Xenopus tropicalis map4 (Microtubule-associated protein) [A0A8J1JSZ0]

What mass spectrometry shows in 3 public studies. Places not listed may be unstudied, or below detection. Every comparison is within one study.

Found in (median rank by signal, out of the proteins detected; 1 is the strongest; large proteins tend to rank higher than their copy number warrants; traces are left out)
  stratum corneum	#110 of 290 (1 study)
  embryo	#760 of 1900 (1 study)
  back skin	#840 of 2100 (1 study)
  toe tip with claw	#1000 of 2100 (1 study)
  toe tip	#1300 of 2300 (1 study)

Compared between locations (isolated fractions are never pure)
  clawless outer toe tips vs back skin [Xenopus tropicalis]: 2.3-fold lower (n=3)